Metabolites in human HEK293 control cells under vehicle treatment

Human HEK293 cells carrying a control CRISPR guide against the non-human Tomato sequence were grown in DMEM with dialyzed fetal serum and given PBS vehicle for 20-24 hours. Polar metabolites were extracted in cold 80% methanol and measured by HILIC LC-MS on an Orbitrap instrument, switching between positive and negative ionization. These cells are the untreated reference for an experiment on N-methyl-arginine, an arginine analogue that competes with lysine and arginine for uptake.

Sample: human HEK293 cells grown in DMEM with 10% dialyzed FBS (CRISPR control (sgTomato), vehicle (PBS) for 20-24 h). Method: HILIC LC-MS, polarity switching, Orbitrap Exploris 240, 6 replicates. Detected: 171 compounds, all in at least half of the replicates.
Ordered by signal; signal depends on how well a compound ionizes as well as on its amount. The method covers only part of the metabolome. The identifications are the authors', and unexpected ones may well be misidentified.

  Phosphocholine
  Glutamine
  Creatine
  Glutathione
  Proline
  Glutamic acid
  Lactic acid
  Pantothenic acid
  Phosphocreatine
  Carnitine
  Threonine
  CAR 3:0
  Phenylalanine
  Pyridoxine
  Malic acid
  N-Acetylaspartic acid
  CAR 4:0
  ATP or dGTP
  Glycerophosphocholine
  Arginine
  CAR 2:0
  Tyrosine
  N-Acetylalanine
  Methionine
  UDP-N-Acetylgalactosamine or UDP-N-Acetylglucosamine
  Alanine or Sarcosine
  Valine
  Aspartic acid
  Methylthioadenosine
  CAR 5:0
  Glycine
  Cystathionine
  UTP
  GABA
  Lysine
  Taurine
  Fructose bisphosphate
  NAD+
  UDP-Glucose or UDP-Galactose
  2-Oxoglutaric acid
  Tryptophan
  ADP or dGDP
  Pyroglutamic acid
  Deoxycarnitine
  Nicotinamide
  beta-Alanine
  CTP
  Serine
  GTP
  2-Aminoadipic acid
  Galactitol
  Glutathione disulfide
  Saccharopine
  Fructose 6-phosphate
  Hypotaurine
  N-Acetylglutamic acid
  Ornithine
  S-Adenosylmethionine
  Asparagine
  Fumaric acid
  UDP
  Glucose 6-phosphate
  N-Acetylmethionine
  UDP-glucuronic acid
  Glucose
  N-Acetylserine
  AMP or dGMP
  Citric acid or Isocitric acid
  Isoleucine
  Leucine
  cis-Aconitic acid
  Ribose 5-phosphate
  Phosphoserine
  Dihydroxyacetone phosphate
  Glycerol 3-phosphate
  S-Adenosylhomocysteine
  N6,N6,N6-Trimethyllysine
  UMP
  Succinic acid
  GDP
  2-Hydroxyglutaric acid
  4-Hydroxyproline
  CDP
  Argininosuccinic acid
  Dimethylarginine
  N-Acetylneuraminic acid
  NADH
  NADP+
  Glyceraldehyde 3-phosphate
  3-Hydroxyisobutyric acid or 3-Hydroxybutyric acid
  Imidazoleacetic acid
  GDP-Mannose
  N-Acetylputrescine
  Dihydrobiopterin
  Carnosine
  Phosphoenolpyruvic acid
  beta-Glycerophosphoric acid
  CDP-Choline
  Diethanolamine
  5-Methylcytidine
  Creatinine
  3-Methyl-2-oxobutanoic acid
  Deoxycytidine
  Coenzyme A
  6-Phosphogluconic acid
  N-Acetylhexosamine
  Dihydroorotic acid
  CMP
  GMP
  CDP-Ethanolamine
  ADP-ribose
  dATP
  Kynurenine
  N-Formylmethionine
  Cytidine
  cAMP
  N6-Acetyllysine
  dCTP
  dCMP
  3-Hydroxy-3-methylglutaric acid
  3-Sulfinoalanine
  4-Guanidinobutanoic acid
  Ethyl 3-ureidopropionate
  Betaine
  2',3'-Cyclic AMP
  Cysteinylglycine
  Maleic acid
  Glucuronic acid
  Inosine
  IMP
  2-Hydroxyisobutyric acid
  Urocanic acid
  Guanidinoacetic acid
  N-Acetylcysteine
  Cysteic acid
  Orotic acid
  Threitol
  Riboflavin
  TMP
  Guanosine
  Oxaloacetic acid
  3-Phosphoglyceric acid
  2-Phosphoglyceric acid
  1-Methylnicotinamide
  dTDP-Glucose
  Hypoxanthine
  2,3-Dihydroxybenzoic acid
  Deoxyguanosine
  Xanthine
  Pterin
  Deoxyadenosine
  Glucosamine 6-phosphate
  Piperideine-6-carboxylic acid or Piperideine-2-carboxylic acid
  dCDP
  Isopentenyl pyrophosphate
  XMP
  N-Acetylphenylalanine
  AICAR
  dUMP
  Uridine
  4-Pyridoxic acid
  2-Oxoadipic acid
  Thymidine
  Oxalic acid
  Phosphoethanolamine
  Indole-3-lactic acid
  N6-Isopentenyladenine
  2,3-Bisphosphoglyceric acid
  Pipecolic acid
  Phosphoribosyl pyrophosphate
  Ribose 1,5-bisphosphate

Phosphocholine, glutamine, creatine and glutathione give the strongest signals, along with proline, glutamate and lactate. Creatine and phosphocreatine both rank high, and a series of short-chain acylcarnitines (C2 to C5) is detected. Signal in LC-MS also depends on how well each compound ionizes, so a rank is not a direct measure of amount.